ftsZ (Cell division protein FtsZ) in Pseudomonas putida [Q59692]

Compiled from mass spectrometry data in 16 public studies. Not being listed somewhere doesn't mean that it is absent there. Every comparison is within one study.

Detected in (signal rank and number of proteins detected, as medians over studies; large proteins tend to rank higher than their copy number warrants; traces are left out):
- cultured cells	rank 230 of 2000 (15 studies, middle half 180 to 340)

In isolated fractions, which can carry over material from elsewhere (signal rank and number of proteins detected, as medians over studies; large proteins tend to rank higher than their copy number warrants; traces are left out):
- cultured cells, membranes	rank 150 of 2400 (1 study)

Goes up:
- 2-aminoethylphosphonate as sole phosphorus source vs low phosphate — membrane-enriched fraction of cultured Pseudomonas putida BIRD-1 ΔaepXVW mutant cells — 3.4x (n=3)
- 0.5 g/L isoprenol vs glucose — Pseudomonas putida KT2440 wild-type cells carrying plasmid pTE518 — 1.9x (n=2)
- 1 g/L isoprenol vs glucose — Pseudomonas putida KT2440 wild-type cells carrying plasmid pTE518 — 1.8x (n=2)

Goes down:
- 24 h vs 8 h in deepwell plates — Pseudomonas putida KT2440 engineered strain 2595 — 2.7x (n=3)
- 48 h vs 8 h in deepwell plates — Pseudomonas putida KT2440 engineered strain 2595 — 2.8x (n=3)
- CRISPRi of PP_0812, PP_0815 vs control strain — Pseudomonas putida KT2440 isoprenol-producing CRISPRi strains — 2.3x (n=3)
- CRISPRi of PP_0812, PP_1769 vs control strain — Pseudomonas putida KT2440 isoprenol-producing CRISPRi strains — 1.7x (n=3)
- CRISPRi of PP_0812, PP_4189 vs control strain — Pseudomonas putida KT2440 isoprenol-producing CRISPRi strains — 1.8x (n=3)
- CRISPRi of PP_0813, PP_0814 vs control strain — Pseudomonas putida KT2440 isoprenol-producing CRISPRi strains — 1.8x (n=3)
- CRISPRi PP_0368+PP_0528+PP_0812 vs control strain — Pseudomonas putida KT2440 CRISPRi strains engineered for isoprenol production — 1.9x (n=3)